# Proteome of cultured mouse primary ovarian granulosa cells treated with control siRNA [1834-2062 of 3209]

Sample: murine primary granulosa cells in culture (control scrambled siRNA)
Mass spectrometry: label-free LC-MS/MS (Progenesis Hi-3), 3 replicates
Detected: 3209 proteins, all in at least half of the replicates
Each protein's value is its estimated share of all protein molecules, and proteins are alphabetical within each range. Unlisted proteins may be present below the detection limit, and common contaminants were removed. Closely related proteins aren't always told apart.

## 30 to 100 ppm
Peroxisomal acyl-coenzyme A oxidase 1 (Acox1) [Q9R0H0]; Allograft inflammatory factor 1-like (Aif1l) [Q9EQX4]; A-kinase anchor protein 12 (Akap12) [Q9WTQ5]; Methylmalonate-semialdehyde/malonate-semialdehyde dehydrogenase [acylating], mitochondrial (Aldh6a1) [Q9EQ20]; AP-3 complex subunit beta-1 (Ap3b1) [Q9Z1T1]; MICOS complex subunit Mic27 (Apool) [Q78IK4]; ADP-ribosylation factor 6 (Arf6/Trim23) [P62331]; ADP-ribosylation factor GTPase-activating protein 1 (Arfgap1) [Q9EPJ9]; Rho guanine nucleotide exchange factor 2 (Arhgef2) [Q60875]; Armadillo repeat-containing protein 6 (Armc6) [Q8BNU0]; Cysteine protease ATG4B (Atg4b) [Q8BGE6]; Dual E2 ubiquitin-conjugating enzyme/E3 ubiquitin-protein ligase BIRC6 (Birc6) [O88738]; Flavin reductase (NADPH) (Blvrb) [Q923D2]; Voltage-dependent calcium channel subunit alpha-2/delta-1 (Cacna2d1) [O08532]; Calpain-1 catalytic subunit (Capn1) [O35350]; Cell division cycle and apoptosis regulator protein 1 (Ccar1) [Q8CH18]; Serine/threonine-protein kinase MRCK beta (Cdc42bpb) [Q7TT50].
Ceramide synthase 2 (Cers2) [Q924Z4]; Calcium homeostasis endoplasmic reticulum protein (Cherp) [Q8CGZ0]; Chitinase domain-containing protein 1 (Chid1) [Q922Q9]; Charged multivesicular body protein 1a (Chmp1a) [Q921W0]; Charged multivesicular body protein 6 (Chmp6) [P0C0A3]; Calcineurin B homologous protein 1 (Chp1) [P61022]; CDGSH iron-sulfur domain-containing protein 2 (Cisd2) [Q9CQB5]; H(+)/Cl(-) exchange transporter 5 (Clcn5) [Q9WVD4]; Clathrin interactor 1 (Clint1) [Q99KN9]; ATP-dependent clpX-like chaperone, mitochondrial (Clpx) [Q9JHS4]; Collagen alpha-1(XII) chain (Col12a1) [Q60847]; Collagen alpha-1(III) chain (Col3a1) [P08121]; COP9 signalosome complex subunit 5 (Cops5) [O35864]; Crk-like protein (Crkl) [P47941]; Quinone oxidoreductase (Cryz) [P47199]; Casein kinase I isoform alpha (Csnk1a1) [Q8BK63]; Casein kinase II subunit alpha' (Csnk2a2) [O54833].
Cleavage stimulation factor subunit 3 (Cstf3) [Q99LI7]; Beta-catenin-like protein 1 (Ctnnbl1) [Q9CWL8]; Cullin-7 (Cul7) [Q8VE73]; Small ribosomal subunit protein mS29 (Dap3) [Q9ER88]; DCN1-like protein 1 (Dcun1d1) [Q9QZ73]; Putative hydrolase DDAH2 (Ddah2) [Q99LD8]; Nucleolar RNA helicase 2 (Ddx21) [Q9JIK5]; DENN domain-containing protein 10 (Dennd10) [Q9D8N2]; D-glutamate cyclase, mitochondrial (Dglucy) [Q8BH86]; Dehydrogenase/reductase SDR family member 4 (Dhrs4) [Q99LB2]; ATP-dependent RNA helicase DHX30 (Dhx30) [Q99PU8]; DnaJ homolog subfamily C member 16 (Dnajc16) [Q80TN4]; DnaJ homolog subfamily C member 5 (Dnajc5) [P60904]; Dedicator of cytokinesis protein 1 (Dock1) [Q8BUR4]; Dipeptidyl peptidase 9 (Dpp9) [Q8BVG4]; Dystonin (Dst) [Q91ZU6]; Dymeclin (Dym) [Q8CHY3].
Enoyl-CoA hydratase domain-containing protein 2, mitochondrial (Echdc2) [Q3TLP5]; EF-hand domain-containing protein D2 (Efhd2) [Q9D8Y0]; Elongator complex protein 1 (Elp1) [Q7TT37]; Protein enabled homolog (Enah) [Q03173]; Enolase-phosphatase E1 (Enoph1) [Q8BGB7]; EPM2A-interacting protein 1 (Epm2aip1) [Q8VEH5]; Epidermal growth factor receptor substrate 15-like 1 (Eps15l1) [Q60902]; Acyl-CoA (8-3)-desaturase (Fads1) [Q920L1]; FAS-associated factor 1 (Faf1) [P54731]; Protein FAM91A1 (Fam91a1) [Q3UVG3]; FERM, ARHGEF and pleckstrin domain-containing protein 1 (Farp1) [F8VPU2]; Fos-related antigen 2 (Fosl2) [P47930]; Ferritin light chain 2 (Ftl2) [P49945]; RNA-binding protein FXR2 (Fxr2) [Q9WVR4]; Guanidinoacetate N-methyltransferase (Gamt) [O35969]; Transcription factor GATA-4 (Gata4) [Q08369]; Growth hormone-inducible transmembrane protein (Ghitm) [Q91VC9].
Mannose-1-phosphate guanylyltransferase regulatory subunit alpha (Gmppa) [Q922H4]; Mannose-1-phosphate guanylyltransferase catalytic subunit beta (Gmppb) [Q8BTZ7]; Guanine nucleotide-binding protein G(I)/G(S)/G(T) subunit beta-1 (Gnb1) [P62874]; N-acetylglucosamine-6-sulfatase (Gns) [Q8BFR4]; Golgin subfamily A member 3 (Golga3) [P55937]; Golgi SNAP receptor complex member 1 (Gosr1) [O88630]; Phospholipid hydroperoxide glutathione peroxidase GPX4 (Gpx4) [O70325]; Gasdermin-D (Gsdmd) [Q9D8T2]; GTP-binding protein 4 (Gtpbp4) [Q99ME9]; Histone acetyltransferase type B catalytic subunit (Hat1) [Q8BY71]; HAUS augmin-like complex subunit 1 (Haus1) [Q8BHX1]; Host cell factor 1 (Hcfc1) [Q61191]; Histone deacetylase 2 (Hdac2) [P70288]; Hepatoma-derived growth factor-related protein 2 (Hdgfl2) [Q3UMU9]; Hepatocyte growth factor-regulated tyrosine kinase substrate (Hgs) [Q99LI8]; Adenosine 5'-monophosphoramidase HINT2 (Hint2) [Q9D0S9]; 3-keto-steroid reductase/17-beta-hydroxysteroid dehydrogenase 7 (Hsd17b7) [O88736].
Heat shock 70 kDa protein 4L (Hspa4l) [P48722]; Intraflagellar transport protein 27 homolog (Ift27) [Q9D0P8]; Isochorismatase domain-containing protein 2A (Isoc2a) [P85094]; Intersectin-1 (Itsn1) [Q9Z0R4]; Isovaleryl-CoA dehydrogenase, mitochondrial (Ivd) [Q9JHI5]; Influenza virus NS1A-binding protein homolog (Ivns1abp) [Q920Q8]; ER lumen protein-retaining receptor 1 (Kdelr1) [Q99JH8]; Kinesin light chain 4 (Klc4) [Q9DBS5]; Laminin subunit gamma-1 (Lamc1) [P02468]; Ragulator complex protein LAMTOR2 (Lamtor2) [Q9JHS3]; La-related protein 1 (Larp1) [Q6ZQ58]; Delta(14)-sterol reductase LBR (Lbr) [Q3U9G9]; DNA ligase 1 (Lig1) [P37913]; VIP36-like protein (Lman2l) [P59481]; Lamin-B2 (Lmnb2) [P21619]; Volume-regulated anion channel subunit LRRC8C (Lrrc8c) [Q8R502]; Mitotic spindle assembly checkpoint protein MAD2A (Mad2l1) [Q9Z1B5].
m-AAA protease-interacting protein 1, mitochondrial (Maip1/Myo16/Slc8a2) [Q8BHE8]; Mitogen-activated protein kinase 9 (Mapk9) [Q9WTU6]; Methionine adenosyltransferase 2 subunit beta (Mat2b) [Q99LB6]; Membrane-bound acylglycerophosphatidylinositol O-acyltransferase MBOAT7 (Mboat7) [Q8CHK3]; DNA replication licensing factor MCM5 (Mcm5) [P49718]; Methionine aminopeptidase 1 (Metap1) [Q8BP48]; eEF1A lysine and N-terminal methyltransferase (Mettl13) [Q91YR5]; Migration and invasion enhancer 1 (Mien1) [Q9CQ86]; Protein MIX23 (Mix23) [Q8R3Q6]; Mannose-6-phosphate isomerase (Mpi) [Q924M7]; MORF4 family-associated protein 1 (Mrfap1) [Q9CQL7]; DNA mismatch repair protein Msh6 (Msh6) [P54276]; Metastasis-associated protein MTA2 (Mta2) [Q9R190]; Translation initiation factor IF-2, mitochondrial (Mtif2) [Q91YJ5]; N-alpha-acetyltransferase 25, NatB auxiliary subunit (Naa25) [Q8BWZ3]; NADH dehydrogenase [ubiquinone] 1 alpha subcomplex subunit 12 (Ndufa12) [Q7TMF3]; NADH dehydrogenase [ubiquinone] 1 beta subcomplex subunit 1 (Ndufb1) [P0DN34].
NADH dehydrogenase [ubiquinone] 1 subunit C2 (Ndufc2) [Q9CQ54]; Adaptin ear-binding coat-associated protein 1 (Necap1) [Q9CR95]; Omega-amidase NIT2 (Nit2) [Q9JHW2]; Death domain-containing membrane protein NRADD (Nradd) [Q8CJ26]; 7-methylguanosine phosphate-specific 5'-nucleotidase (Nt5c3b) [Q3UFY7]; Iron-sulfur cluster transfer protein NUBPL (Nubpl) [Q9CWD8]; Nucleobindin-2 (Nucb2) [P81117]; Bis(5'-nucleosyl)-tetraphosphatase [asymmetrical] (Nudt2) [P56380]; Nuclear pore complex protein Nup133 (Nup133) [Q8R0G9]; Nuclear pore complex protein Nup214 (Nup214) [Q80U93]; Nuclear pore glycoprotein p62 (Nup62) [Q63850]; Obscurin-like protein 1 (Obsl1) [D3YYU8]; UDP-N-acetylglucosamine--peptide N-acetylglucosaminyltransferase 110 kDa subunit (Ogt) [Q8CGY8]; 5-oxoprolinase (Oplah) [Q8K010]; Protein OS-9 (Os9) [Q8K2C7]; Oxysterol-binding protein-related protein 8 (Osbpl8) [B9EJ86]; Deubiquitinase OTUD6B (Otud6b) [Q8K2H2].
Serine/threonine-protein kinase OSR1 (Oxsr1) [Q6P9R2]; Serine/threonine-protein kinase PAK 4 (Pak4) [Q8BTW9]; Propionyl-CoA carboxylase alpha chain, mitochondrial (Pcca) [Q91ZA3]; PEST proteolytic signal-containing nuclear protein (Pcnp) [Q6P8I4]; Phosducin-like protein 3 (Pdcl3) [Q8BVF2]; Peroxisomal targeting signal 1 receptor (Pex5) [O09012]; Serine/threonine-protein phosphatase PGAM5, mitochondrial (Pgam5) [Q8BX10]; Phosphopentomutase (Pgm2) [Q7TSV4]; Pleckstrin homology-like domain family B member 1 (Phldb1) [Q6PDH0]; Pleckstrin homology-like domain family B member 2 (Phldb2) [Q8K1N2]; Presequence protease, mitochondrial (Pitrm1) [Q8K411]; Procollagen-lysine,2-oxoglutarate 5-dioxygenase 1 (Plod1) [Q9R0E2]; GDP-fucose protein O-fucosyltransferase 1 (Pofut1) [Q91ZW2]; Polymerase delta-interacting protein 2 (Poldip2) [Q91VA6]; Polyglutamine-binding protein 1 (Pqbp1) [Q91VJ5]; 5'-AMP-activated protein kinase catalytic subunit alpha-1 (Prkaa1) [Q5EG47]; cAMP-dependent protein kinase catalytic subunit beta (Prkacb) [P68181].
Prominin-1 (Prom1) [O54990]; Protein PRRC2C (Prrc2c) [Q3TLH4]; Prosaposin (Psap) [Q61207]; Prostaglandin G/H synthase 2 (Ptgs2) [Q05769]; Inactive tyrosine-protein kinase 7 (Ptk7) [Q8BKG3]; Tyrosine-protein phosphatase non-receptor type 1 (Ptpn1) [P35821]; Tyrosine-protein phosphatase non-receptor type 11 (Ptpn11) [P35235]; Protein Njmu-R1 (Q9CYI0); Sulfhydryl oxidase 2 (Qsox2) [Q3TMX7]; Ras-related protein Rab-34 (Rab34) [Q64008]; Ras-related protein Rab-35 (Rab35) [Q6PHN9]; Rab GTPase-binding effector protein 2 (Rabep2) [Q91WG2]; Geranylgeranyl transferase type-2 subunit alpha (Rabggta) [Q9JHK4]; Ankycorbin (Rai14) [Q9EP71]; Ran-binding protein 3 (Ranbp3) [Q9CT10]; Retinol-binding protein 1 (Rbp1) [Q00915]; Reticulophagy regulator 3 (Retreg3) [Q9CQV4].
Riboflavin kinase (Rfk) [Q8CFV9]; 2-iminobutanoate/2-iminopropanoate deaminase (Rida) [P52760]; Serine/threonine-protein kinase RIO3 (Riok3) [Q9DBU3]; Receptor-interacting serine/threonine-protein kinase 3 (Ripk3) [Q9QZL0]; E3 ubiquitin ligase Rnf121 (Rnf121) [Q8R1Z9]; E3 ubiquitin-protein ligase RNF213 (Rnf213) [E9Q555]; RNA-binding protein Ro60 (RO60) [O08848]; Ribulose-phosphate 3-epimerase (Rpe) [Q8VEE0]; Ribosome biogenesis regulatory protein homolog (Rrs1) [Q9CYH6]; Spliceosome associated factor 3, U4/U6 recycling protein (Sart3) [Q9JLI8]; Syndecan-4 (Sdc4) [O35988]; Stromal cell-derived factor 2-like protein 1 (Sdf2l1) [Q9ESP1]; Selenide, water dikinase 1 (Sephs1) [Q8BH69]; Septin-8 (Septin8) [Q8CHH9]; Plasminogen activator inhibitor 2, macrophage (Serpinb2) [P12388]; Endophilin-B1 (Sh3glb1) [Q9JK48]; SH3 domain-containing kinase-binding protein 1 (Sh3kbp1) [Q8R550].
Mitochondrial dicarboxylate carrier (Slc25a10) [Q9QZD8]; Kidney mitochondrial carrier protein 1 (Slc25a30) [Q9CR58]; Large neutral amino acids transporter small subunit 2 (Slc7a8) [Q9QXW9]; SLIT and NTRK-like protein 4 (Slitrk4) [Q810B8]; Stromal membrane-associated protein 1 (Smap1) [Q91VZ6]; Structural maintenance of chromosomes protein 1A (Smc1a) [Q9CU62]; SNW domain-containing protein 1 (Snw1) [Q9CSN1]; Sorting nexin-5 (Snx5) [Q9D8U8]; Sorting nexin-6 (Snx6) [Q6P8X1]; Sorting nexin-9 (Snx9) [Q91VH2]; Sperm-associated antigen 7 (Spag7) [Q7TNE3]; Signal recognition particle 9 kDa protein (Srp9) [P49962]; FACT complex subunit SSRP1 (Ssrp1) [Q08943]; Serine/threonine-protein kinase 10 (Stk10) [O55098]; Striatin (Strn) [O55106]; Syntaxin-8 (Stx8) [O88983]; Small ubiquitin-related modifier 1 (Sumo1) [P63166].
Transforming acidic coiled-coil-containing protein 1 (Tacc1) [Q6Y685]; F-box-like/WD repeat-containing protein TBL1X (Tbl1x) [Q9QXE7]; Transcription factor A, mitochondrial (Tfam) [P40630]; THUMP domain-containing protein 1 (Thumpd1) [Q99J36]; Tight junction protein 2 (Tjp2) [Q9Z0U1]; Transmembrane 9 superfamily member 4 (Tm9sf4) [Q8BH24]; Transmembrane protein 126A (Tmem126a) [Q9D8Y1]; Thioredoxin-related transmembrane protein 2 (Tmx2) [Q9D710]; Transportin-3 (Tnpo3) [Q6P2B1]; Translocating chain-associated membrane protein 1 (Tram1) [Q91V04]; Trafficking protein particle complex subunit 11 (Trappc11) [B2RXC1]; E3 ubiquitin/ISG15 ligase TRIM25 (Trim25) [Q61510]; Translin-associated protein X (Tsnax) [Q9QZE7]; Thioredoxin domain-containing protein 9 (Txndc9) [Q9CQ79]; Ubiquitin-conjugating enzyme E2 A (Ube2a) [Q9Z255]; Ubiquitin-protein ligase E3A (Ube3a) [O08759]; Ubiquitin carboxyl-terminal hydrolase isozyme L5 (Uchl5) [Q9WUP7].
Ubiquitin-conjugating enzyme E2 variant 3 (Uevld) [Q3U1V6]; UDP-glucuronosyltransferase 1-2 (Ugt1a2) [P70691]; Uroporphyrinogen decarboxylase (Urod) [P70697]; VPS35 endosomal protein-sorting factor-like (Vps35l) [Q8BWQ6]; Vacuolar protein sorting-associated protein 37C (Vps37c) [Q8R105]; Vacuolar protein sorting-associated protein VTA1 homolog (Vta1) [Q9CR26]; Actin-binding protein WASF2 (Wasf2) [Q8BH43]; YTH domain-containing family protein 2 (Ythdf2) [Q91YT7].